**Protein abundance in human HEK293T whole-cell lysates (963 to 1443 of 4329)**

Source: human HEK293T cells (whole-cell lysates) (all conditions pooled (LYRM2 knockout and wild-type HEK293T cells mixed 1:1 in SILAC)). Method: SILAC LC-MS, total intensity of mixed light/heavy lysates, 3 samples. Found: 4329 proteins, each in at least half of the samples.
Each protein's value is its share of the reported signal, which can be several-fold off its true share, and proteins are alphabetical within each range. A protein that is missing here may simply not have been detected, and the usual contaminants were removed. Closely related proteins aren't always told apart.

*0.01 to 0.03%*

• ABCD3
• ABCF1
• ACBD3
• ACO1
• ACOT7
• ADI1
• ADK
• AGK
• AGPS
• AK1
• AK4
• AKAP12
• AMOT
• ANXA11
• ANXA7
• AP1B1
• AP1G1
• AP1M1
• AP3B1
• APMAP
• AQR
• ARCN1
• ARF4
• ARL3
• ARL8B
• ARPC1A
• ARPC1B
• ARPC3
• ARPC4
• ATOX1
• ATP5PB
• ATP5PF
• ATP6V0D1
• ATP6V1B2
• ATXN2L
• BACC1
• BAG2
• BAG6
• BCAP31
• BLVRB
• BPNT1
• BRD2
• BTF3L4
• BYSL
• CAMK2D
• CAPNS1
• CAPZA2
• CARM1
• CAT
• CCAR1
• CCAR2
• CCDC47
• CD59
• CD63
• CD81
• CDC42
• CDK2
• CELF1
• CEP170
• CEP250
• CFL2
• CIAPIN1
• CIRBP
• CISD2
• CLPB
• CLPP
• CLTA
• COA7
• COPE
• COPG2
• COPS3
• COPS5
• COPS6
• COPS8
• CORO1B
• CORO1C
• CPSF1
• CPSF2
• CPSF3
• CSNK2A2
• CSTF1
• CSTF2
• CTBP1
• CTBP2
• CTNNA1
• CTSD
• CUL1
• CYB5A
• CYFIP1
• CYRIB
• CZIB
• DBNL
• DDX19A
• DDX27
• DDX39A
• DDX42
• DDX47
• DDX56
• DENR
• DHFR
• DHX36
• DLST
• DNAJA2
• DNAJB1
• DNAJB11
• DNAJC9
• DOCK7
• DOHH
• DPP3
• DPYSL5
• DSP
• DTYMK
• DYNLL1
• DYNLRB1/DYNLRB2
• ECI1
• ECPAS
• EDC3
• EEF1E1
• EIF2A
• EIF2AK2
• EIF4E
• EIF6
• ELP1
• EML4
• ENSA
• EPB41
• EPB41L3
• ERH
• ERO1A
• EXOSC10
• FAHD2A/FAHD2B
• FAM136A
• FAM162A
• FAM98A
• FANCI
• FKBP2
• FLAD1
• FSCN1
• FTO
• FXR1
• GALNT2
• GAPVD1
• GFM1
• GINS4
• GLA
• GLRX5
• GLUL
• GMPPB
• GNAI2
• GNAS
• GNB1
• GNL2
• GNPDA1
• GNPNAT1
• GOLGB1
• GPS1
• GRPEL1
• GRSF1
• GSR
• GSTM2
• GTF2F2
• GTF3C1
• GTPBP1
• H1-0
• HBS1L
• HCCS
• HCFC1
• HDAC6
• HDDC2
• HDHD5
• HEBP1
• HEXB
• HINT2
• HLA-A
• HMGB3
• HP1BP3
• HSD17B12
• IDH3B
• IDH3G
• IER3IP1
• IGF2BP3
• IMPDH1
• INCENP
• IRF2BP2
• ISOC1
• ITPA
• JPT1
• KIF2A
• KLC1
• KPNA3
• KPNA6/KPNA5
• KRI1
• LAMP2
• LAMTOR1
• LAS1L
• LUC7L3
• MAGED2
• MAGOHB
• MAP1B
• MAP2K2
• MAT2B
• MCMBP
• MDN1
• MESD
• MOGS
• MPST
• MRI1
• MRPL12
• MRPL37
• MRPS22
• MRPS31
• MRPS34
• MRPS35
• MRPS7
• MRPS9
• MRTO4
• MTA1
• MTDH
• MYCBP
• NAPA
• NAXE
• NCAPH
• NDRG3
• NDUFA5
• NDUFS1
• NDUFS3
• NEDD8
• NEK9
• NENF
• NIFK
• NKRF
• NMT1
• NOC2L
• NOC3L
• NOC4L
• NOMO3/NOMO2/NOMO1
• NPLOC4
• NPM3
• NSDHL
• NT5DC1
• NTPCR
• NUCB2
• NUP107
• NUP153
• NUP160
• NUP210
• NUP43
• NUP50
• NUP62
• OGA
• OGDH
• OGFOD1
• OGT
• OSBP
• PABPN1
• PACSIN2
• PAK2
• PBK
• PDCD4
• PDCD6
• PDS5B
• PDXK
• PFDN5
• PGAM5
• PGLS
• PGM2
• PGP
• PIN4
• PKN2
• PLOD1
• PNPT1
• POLD1
• POLR2A
• POR
• PPIF
• PPIH
• PPME1
• PPP1CB
• PPP2R2A
• PREP
• PRKACA
• PRKAR2A
• PRPF3
• PRPF31
• PRPF40A
• PRPS2
• PRPSAP2
• PSMA2
• PSMB3
• PSMB4
• PSMB7
• PSMD10
• PSMD14
• PSMD4
• PSMD8
• PSMD9
• PTCD3
• PTPN11
• PTRHD1
• PUM1
• PWP2
• PYCR1
• PYCR2
• PYGB
• RAB2A/RAB2B
• RAB3GAP1
• RAB5C
• RAD50
• RAE1
• RALY
• RAP1B/RAP1BL
• RAP1GDS1
• RAVER1
• RBM10
• RBM26
• RDX
• RECQL
• RFC3
• RFC5
• RIF1
• RIOK2
• RNF20
• RPA3
• RPF2
• RPL22
• RPL28
• RPL29
• RPL37A
• RPL7L1
• RPS6KA3
• RRBP1
• RRP1
• RRS1
• RTRAF
• S100A10
• SAE1
• SAMHD1
• SAMM50
• SAR1A
• SARNP
• SART1
• SART3
• SBDS
• SCAMP3
• SCFD1
• SCP2
• SCYL1
• SDCBP
• SEC23IP
• SERPINB6
• SF1
• SH3GL1
• SLC1A5
• SLC25A10
• SLC25A4
• SMARCA4
• SMS
• SNRPB2
• SNRPG/SNRPGP15
• SNX5
• SNX9
• SORD
• SPAG9
• SPCS1
• SPTLC1
• SRP54
• SRP68
• SRP72
• SRSF10
• SSR4
• STAG2
• STAT1
• SUCLG2
• SUPT5H
• TAF15
• TARDBP
• TARS2
• TBCD
• TBRG4
• TCEA1
• TCOF1
• TFIP11
• THOC2
• THOC3
• THOP1
• TIMM8A
• TMA16
• TMED10
• TMED5
• TMOD3
• TMX1
• TNPO3
• TOMM34
• TP53
• TPP1
• TRIM6
• TRIP13
• TRIP6
• TRMT10C
• TSFM
• TTC1
• TTC4
• TTN
• TUBA1C
• TUBB4A
• TXN2
• TXNDC12
• TXNDC17
• TXNL1
• UBE2C
• UBE2K
• UBE2M
• UBE2O
• UBE2T
• UBR4
• UCHL5
• UFC1
• UNC45A
• UQCRB
• UQCRFS1/UQCRFS1P1
• UQCRH
• UQCRQ
• USP39
• UTP14A
• VAPB
• VPS26A
• VPS29
• VPS4A
• VTA1
• YARS2
• YTHDF2
• YWHAB
• ZC3H15
• ZFR
• ZNF207
• ZNF592
• ZNF638
• ZNRD2
• ZW10
• ZYX

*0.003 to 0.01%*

• ACADM
• ACSL3
• CAPN1
• CBFB
• CDK11B/CDK11A
• COA4
• COX6A1
• COX6C
• CTNNB1
• CTR9
• DAZAP1
• DYNC1I2
• EDF1
• GRN
• HDGFL2
• HECTD1
• NAE1
• NCLN
• NIP7
• OPA1
• PAFAH1B1
• PAIP1
• PDE12
• PDLIM5
• PHF5A
• PLEC
• POFUT1
• POLR1C
• POLRMT
• RBM28
• SEPTIN8
• SLC25A1
• SRRM1
• TIA1
• TOR1AIP1
• TPP2
• TSNAX
• UAP1
• XRN1
• ZMPSTE24
• ZPR1